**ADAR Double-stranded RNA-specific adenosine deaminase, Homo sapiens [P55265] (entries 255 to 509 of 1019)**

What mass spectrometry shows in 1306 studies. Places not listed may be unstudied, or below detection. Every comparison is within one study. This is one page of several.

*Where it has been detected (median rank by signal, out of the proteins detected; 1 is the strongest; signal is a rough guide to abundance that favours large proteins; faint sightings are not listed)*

SW48 cells  rank 530 of 3400 (1 study)
A549 cells (Homo sapiens with Severe acute respiratory syndrome coronavirus 2)  rank 580 of 4100 (4 studies, 280 to 1200)
lentoid bodies  rank 850 of 8700 (1 study)
HPB-ALL cells  rank 520 of 3200 (1 study)
MOLT-16 cells  rank 530 of 3400 (1 study)
THP-1 macrophages  rank 640 of 4800 (9 studies, middle half 550 to 980)
WM239A cells  rank 780 of 7200 (1 study)
iPSC-derived microglia  rank 760 of 6700 (2 studies, 400 to 1100)
liver sinusoidal endothelial cells  rank 780 of 6800 (1 study)
N/TERT keratinocytes  rank 650 of 4700 (1 study)
endothelial colony forming cells  rank 860 of 8300 (1 study)
low-grade serous ovarian cancer cells  rank 550 of 3400 (1 study)
HFF-1 cells (Homo sapiens with Human betaherpesvirus 5)  rank 670 of 5100 (1 study)
SW620 cells  rank 760 of 6500 (5 studies, 350 to 1200)
HSC-6 cells  rank 540 of 3200 (1 study)
neurons  rank 730 of 5800 (1 study)
BT-474 cells  rank 730 of 5800 (4 studies, 210 to 1400)
pluripotent stem cells  rank 730 of 5600 (1 study)
activated CD4+ T cells  rank 570 of 3400 (1 study)
conventional CD4+ T cells  rank 530 of 3000 (1 study)
A549 cells  rank 760 of 6200 (29 studies, middle half 450 to 1200)
OCI cells  rank 520 of 2900 (1 study)
SEM cells  rank 880 of 8100 (1 study)
CCRF-CEM cells  rank 590 of 3600 (1 study)
RT-112 cells  rank 500 of 2600 (1 study)
Huh1 cells  rank 750 of 5900 (2 studies, 360 to 1100)
liver spheroids  rank 760 of 5900 (1 study)
HCC827 cells  rank 660 of 4500 (2 studies, 650 to 660)
cancer-associated fibroblasts  rank 800 of 6700 (2 studies, 650 to 960)
MM.1S cells  rank 720 of 5400 (7 studies, 130 to 1000)
regulatory T cells  rank 550 of 3100 (1 study)
HSB-2 cells  rank 570 of 3300 (1 study)
fibroblasts (Homo sapiens with human cytomegalovirus)  rank 810 of 6600 (1 study)
CD34+ bone marrow cells  rank 640 of 4100 (1 study)
LOUCY cells  rank 600 of 3600 (1 study)
ovarian carcinoma  rank 660 of 4400 (1 study)
BJ-5ta cells  rank 800 of 6400 (1 study)
Ishikawa cells  rank 740 of 5400 (2 studies, 220 to 1200)
SK-HEP-1 cells  rank 610 of 3600 (1 study)
Hs 578T cells  rank 750 of 5600 (2 studies, 450 to 1100)
H441 cells  rank 880 of 7600 (3 studies, 260 to 1300)
prostate cancer organoids  rank 860 of 7100 (1 study)
SK-N-SH cells  rank 590 of 3300 (1 study)
NCI-H2030 cells  rank 770 of 5600 (2 studies, 650 to 890)
LNCaP cells  rank 720 of 5000 (8 studies, middle half 610 to 860)
A549 cells (Homo sapiens with Influenza B virus)  rank 750 of 5300 (1 study)
AGS cells  rank 750 of 5300 (3 studies, 740 to 890)
HD-MB03 cells  rank 680 of 4300 (2 studies, 660 to 690)
C-33 A cells  rank 380 of 1400 (1 study)
451Lu cells  rank 650 of 4000 (1 study)
Flp-In 293 cells  rank 910 of 7700 (1 study)
GP2d cells  rank 820 of 6200 (1 study)
WaGa cells (Homo sapiens with Merkel cell polyomavirus)  rank 680 of 4200 (1 study)
SH-SY5Y cells  rank 900 of 7300 (14 studies, middle half 330 to 1000)
SK-N-SH cells (Homo sapiens with Japanese encephalitis virus)  rank 590 of 3200 (1 study)
iPSC-derived podocytes  rank 620 of 3400 (1 study)
AML cells  rank 820 of 6000 (3 studies, 680 to 1200)
double-positive cells  rank 800 of 5800 (1 study)
C1R cells  rank 500 of 2200 (1 study)
UPMM3 cells  rank 600 of 3200 (1 study)
CuFi-5 cells  rank 650 of 3700 (1 study)
UM-UC-3 cells  rank 690 of 4100 (2 studies, 550 to 830)
RD cells  rank 940 of 7700 (2 studies, 410 to 1500)
UPMM2 cells  rank 600 of 3000 (1 study)
U2OS cells  rank 770 of 5000 (19 studies, middle half 450 to 1300)
iPSC-derived myoblasts  rank 830 of 5700 (1 study)
MCF7 cells  rank 750 of 4600 (32 studies, middle half 420 to 980)
T47D cells  rank 710 of 4200 (8 studies, middle half 500 to 870)
HFFF2 cells (Homo sapiens with Human betaherpesvirus 5)  rank 910 of 6800 (1 study)
Huh7 cells  rank 910 of 6900 (13 studies, middle half 440 to 1000)
NCI-H23 cells  rank 810 of 5400 (2 studies, 650 to 970)
A375 cells  rank 840 of 5900 (14 studies, middle half 650 to 980)
glioblastoma stem cells  rank 600 of 2900 (2 studies, 360 to 840)
colorectal cancer organoids  rank 870 of 6200 (3 studies, 520 to 880)
OE33 cells  rank 750 of 4600 (2 studies, 520 to 980)
HT-1080 cells  rank 790 of 5000 (5 studies, 490 to 2400)
pancreatic duct-like organoids  rank 800 of 5200 (2 studies, 600 to 990)
cerebral organoids  rank 820 of 5400 (9 studies, middle half 550 to 880)
white matter  rank 930 of 6900 (1 study)
SK-N-SH cells (Homo sapiens with West Nile virus)  rank 630 of 3200 (1 study)
MCF10A cells  rank 750 of 4500 (10 studies, middle half 610 to 1000)
HPNE cells  rank 790 of 4900 (1 study)
BE(2)-C cells  rank 830 of 5400 (2 studies, 670 to 990)
fibroblasts  rank 850 of 5700 (6 studies, 240 to 2800)
internal thoracic artery endothelial cells  rank 620 of 3000 (1 study)
dermal microvascular endothelial cells  rank 920 of 6700 (2 studies, 300 to 1500)
RD cells (Homo sapiens with Enterovirus A71)  rank 580 of 2600 (1 study)
MKL-1 cells (Homo sapiens with Merkel cell polyomavirus)  rank 710 of 3900 (1 study)
HUVEC-CS cells  rank 870 of 5900 (1 study)
LS174T cells  rank 780 of 4700 (2 studies, 660 to 900)
MIA PaCa-2 cells  rank 820 of 5200 (12 studies, middle half 590 to 1000)
DLD-1 cells  rank 700 of 3800 (9 studies, middle half 490 to 1200)
trophectoderm-like cells  rank 1100 of 8600 (1 study)
HEK293 cells  rank 860 of 5500 (50 studies, middle half 550 to 1100)
Ramos cells  rank 780 of 4500 (5 studies, 540 to 1100)
2102Ep cells  rank 660 of 3200 (1 study)
HPAC cells  rank 770 of 4300 (2 studies, 540 to 1000)
PeTa cells  rank 720 of 3700 (1 study)
MRC-5 cells  rank 820 of 4700 (2 studies, 380 to 1300)
HAP1 cells  rank 1000 of 7100 (11 studies, middle half 420 to 1300)
DAOY cells  rank 920 of 5900 (2 studies, 430 to 1400)
Caco-2 cells  rank 870 of 5200 (5 studies, 460 to 1500)
iPSC-derived neurons  rank 980 of 6800 (6 studies, 400 to 1500)
ACHN cells  rank 710 of 3400 (1 study)
midbrain organoids  rank 810 of 4400 (2 studies, 480 to 1100)
BT12 cells  rank 600 of 2400 (1 study)
NT2 cells  rank 960 of 6100 (2 studies, 580 to 1300)
naive B cells  rank 710 of 3300 (2 studies, 670 to 750)
HL-60 cells  rank 760 of 3800 (5 studies, 250 to 1300)
HMC3 cells  rank 1100 of 8100 (2 studies, 850 to 1400)
ARPE-19 cells  rank 1000 of 6600 (2 studies, 390 to 1600)
cultured adipocytes  rank 960 of 6000 (1 study)
colon cancer cells  rank 970 of 6100 (1 study)
WPMY-1 cells  rank 690 of 3100 (1 study)
nasal epithelium ALI culture (Homo sapiens with Severe acute respiratory syndrome coronavirus 2)  rank 820 of 4300 (1 study)
WM-266-4 cells  rank 620 of 2500 (1 study)
podocytes  rank 670 of 2900 (1 study)
COR-L24 cells  rank 1100 of 8500 (1 study)
CD8+ CAR-T cells  rank 1000 of 6400 (1 study)
pancreatic stroma  rank 560 of 2000 (1 study)
neural progenitor cells  rank 1000 of 6500 (4 studies, 870 to 1200)
HT-29 cells  rank 1100 of 7500 (5 studies, 290 to 1600)
A2780 cells  rank 980 of 6100 (4 studies, 920 to 1200)
GAMG cells  rank 1000 of 6600 (1 study)
bone marrow mesenchymal stem cells  rank 940 of 5500 (2 studies, 360 to 1500)
NCI-H838 cells  rank 710 of 3100 (1 study)
limbal epithelial stem cells  rank 810 of 4100 (1 study)
neural stem cell spheroids  rank 650 of 2600 (1 study)
umbilical cord blood  rank 590 of 2200 (1 study)
BeWo b30 cells  rank 810 of 4000 (1 study)
KCNR cells  rank 1200 of 8700 (1 study)
IMR-32 cells  rank 720 of 3200 (1 study)
SiHa cells (Homo sapiens with Human papillomavirus type 16)  rank 810 of 3900 (1 study)
H460 cells  rank 890 of 4800 (2 studies, 260 to 1500)
iPSC-derived astrocytes  rank 1100 of 6800 (4 studies, 420 to 1200)
SK-OV-3 cells  rank 850 of 4400 (4 studies, 670 to 1800)
trophoblast stem cells  rank 930 of 5200 (2 studies, 480 to 1400)
iPSC-derived cardiomyocyte differentiation culture  rank 860 of 4400 (1 study)
BT-20 cells  rank 1000 of 6000 (2 studies, 220 to 1800)
ventricular zone  rank 660 of 2600 (1 study)
endothelial cells  rank 670 of 2700 (2 studies, 660 to 690)
IMR-90 cells  rank 1100 of 7500 (1 study)
VL-17A cells  rank 1000 of 6100 (1 study)
neural stem cells  rank 1200 of 8400 (2 studies, 970 to 1400)
meibomian gland carcinoma cells  rank 800 of 3800 (1 study)
glioma stem cells  rank 1100 of 7000 (3 studies, 580 to 3000)
cholangiocytes  rank 1100 of 7500 (1 study)
H1792 cells  rank 710 of 2900 (1 study)
mobilized peripheral blood CD34+ cells  rank 1200 of 8300 (1 study)
SK-N-BE(2)-C cells  rank 910 of 4700 (1 study)
HBEC3-KT cells  rank 900 of 4600 (1 study)
organotypic epidermis  rank 1100 of 6700 (1 study)
NB4 cells  rank 930 of 4900 (2 studies, 740 to 1100)
patient-derived tumoroids  rank 1100 of 6600 (1 study)
enteroids  rank 1100 of 6300 (1 study)
chronic lymphocytic leukemia cells  rank 830 of 3800 (3 studies, 390 to 940)
SW480 cells  rank 1100 of 6700 (8 studies, middle half 740 to 1500)
dentate gyrus  rank 940 of 4900 (1 study)
NCH82 cells  rank 680 of 2600 (1 study)
PC-3 and PC-3M cells  rank 690 of 2600 (1 study)
granulosa cells  rank 850 of 4000 (4 studies, 580 to 1000)
HaCaT cells  rank 940 of 4900 (6 studies, 220 to 5800)
SW480 and SW620 cells  rank 820 of 3700 (1 study)
MEG-01 cells  rank 1200 of 7300 (2 studies, 1100 to 1200)
pancreatic islets  rank 930 of 4700 (3 studies, 790 to 1300)
HEK293 Flp-In cells  rank 1300 of 8400 (1 study)
HUVEC  rank 1100 of 6300 (6 studies, 610 to 1600)
Mast97 cells  rank 1300 of 8700 (1 study)
head and neck squamous cell carcinoma tumor  rank 1300 of 9200 (1 study)
SK-N-BE(2) cells  rank 1100 of 6600 (2 studies, 280 to 2000)
kidney tubulointerstitium  rank 1200 of 6800 (1 study)
PL45 cells  rank 710 of 2500 (1 study)
retina  rank 910 of 4100 (2 studies, 470 to 1300)
iPSC-derived cortical neurons  rank 1100 of 5500 (2 studies, 680 to 1400)
CHLA-266 cells  rank 750 of 2700 (1 study)
hepatic stellate cells  rank 1100 of 6400 (1 study)
CD8+ T cell clones  rank 760 of 2800 (1 study)
MelJuSo cells  rank 1000 of 5000 (2 studies, 550 to 1500)
C3A cells  rank 840 of 3400 (1 study)
MDA-MB-435 cells  rank 650 of 2000 (1 study)
A375R cells  rank 1100 of 5600 (1 study)
OMM2.5 cells  rank 840 of 3400 (1 study)
mammary epithelial and breast cancer cell lines  rank 950 of 4300 (1 study)
brainstem organoids  rank 790 of 3000 (1 study)
nasal epithelium ALI culture  rank 950 of 4300 (1 study)
CD8+ T cells  rank 750 of 2600 (3 studies, 700 to 1000)
B cells  rank 790 of 2900 (3 studies, 200 to 880)
ChiPS4 cells  rank 910 of 3900 (1 study)
K562 cells  rank 1100 of 5900 (23 studies, middle half 960 to 1400)
bronchial epithelial cells (Homo sapiens with Severe acute respiratory syndrome coronavirus 2)  rank 1100 of 5400 (1 study)
induced neurons  rank 1100 of 5900 (5 studies, 140 to 1600)
MAST109 cells  rank 1400 of 8700 (1 study)
dermal lymphatic endothelial cells  rank 1000 of 4600 (1 study)
MUTZ-3 cells  rank 960 of 4200 (1 study)
iPSC-derived midbrain progenitor cells  rank 1200 of 6700 (1 study)
brain microvascular endothelial cells  rank 1000 of 4900 (5 studies, 920 to 1400)
bronchial epithelial cells (Homo sapiens with Severe acute respiratory syndrome-related coronavirus)  rank 1100 of 5400 (1 study)
RPE1 cells  rank 930 of 3800 (4 studies, 500 to 1300)
brain endothelial cells  rank 1400 of 8500 (1 study)
monocytes (Homo sapiens with Zika virus)  rank 800 of 2800 (1 study)
SU-DIPGXIII cells  rank 770 of 2600 (1 study)
esophagus  rank 1200 of 5800 (3 studies, 290 to 1600)
intermediate monocytes  rank 970 of 4100 (1 study)
choroid plexus organoids  rank 1200 of 6300 (1 study)
OV81.2 cells  rank 1300 of 7200 (1 study)
EGI-1 cells  rank 1200 of 5800 (1 study)
MDA-MB-231 cells  rank 1000 of 4300 (34 studies, middle half 590 to 1500)
oral squamous cell carcinoma  rank 1000 of 4600 (1 study)
LX-2 cells  rank 1300 of 7300 (2 studies, 970 to 1700)
kidney endothelial cells  rank 1400 of 8500 (1 study)
lung endothelial cells  rank 1400 of 8500 (1 study)
OVCAR-3 cells  rank 1300 of 7300 (3 studies, 750 to 1600)
Hs 766T cells  rank 800 of 2700 (1 study)
glioblastoma cells  rank 1100 of 5000 (6 studies, 150 to 1700)
AsPC-1 cells  rank 980 of 4000 (3 studies, 560 to 1000)
MV4-11 cells  rank 1300 of 6700 (5 studies, 700 to 1800)
lymphoma cell lines  rank 1500 of 9100 (1 study)
thyroid  rank 680 of 1900 (1 study)
OCI-AML3 cells  rank 1000 of 4300 (3 studies, 430 to 1700)
SUP-T1 cells  rank 820 of 2700 (2 studies, 520 to 1100)
U251 cells  rank 1200 of 5400 (3 studies, 1000 to 1500)
RCC4 cells  rank 1300 of 6300 (1 study)
LPS141 cells  rank 1300 of 6600 (1 study)
leukemic stem/progenitor cells  rank 1400 of 7800 (1 study)
ABC-1 cells  rank 910 of 3300 (1 study)
LUHMES cells  rank 1100 of 4700 (2 studies, 1000 to 1100)
PC-3 cells  rank 1100 of 5200 (9 studies, middle half 700 to 1400)
Purkinje cells  rank 920 of 3400 (1 study)
cortical plate  rank 810 of 2600 (1 study)
HPAF-II cells  rank 830 of 2700 (3 studies, 750 to 920)
bronchial epithelial cells  rank 970 of 3700 (3 studies, 880 to 1500)
low-density neutrophils  rank 910 of 3200 (1 study)
liver endothelial cells  rank 1500 of 8400 (1 study)
NUGC cells  rank 760 of 2200 (1 study)
umbilical vein endothelial cells  rank 1200 of 5400 (5 studies, 840 to 1900)
pancreatic tumor epithelium  rank 920 of 3200 (1 study)
mesenchymal stem cells  rank 1100 of 4800 (4 studies, 270 to 1500)
ECRF24 cells  rank 950 of 3300 (1 study)
MOLM-13 cells  rank 1200 of 4800 (4 studies, 710 to 1900)
placenta barrier model  rank 1400 of 7000 (1 study)
telencephalic organoids  rank 1300 of 5900 (1 study)
pancreatic tumor  rank 1200 of 5100 (4 studies, 700 to 1700)
JHOC-5 cells  rank 1400 of 6900 (2 studies, 870 to 1900)
macrophages  rank 1000 of 3600 (2 studies)
epithelial cells  rank 900 of 2900 (1 study)
blood neutrophils  rank 1000 of 3900 (8 studies, middle half 840 to 1200)
LGG275 astrocytoma cells  rank 1200 of 5300 (1 study)
SNU-387 cells  rank 1300 of 6300 (2 studies, 1000 to 1700)
lung  rank 980 of 3400 (9 studies, middle half 850 to 1200)
blood outgrowth endothelial cells  rank 1600 of 8300 (1 study)
HepG2 cells  rank 1300 of 5700 (20 studies, middle half 740 to 1600)
HepAD38 cells  rank 1100 of 4400 (1 study)
MKN cells  rank 810 of 2200 (1 study)
H226 cells  rank 960 of 3100 (1 study)
epidermis  rank 780 of 2100 (2 studies, 750 to 810)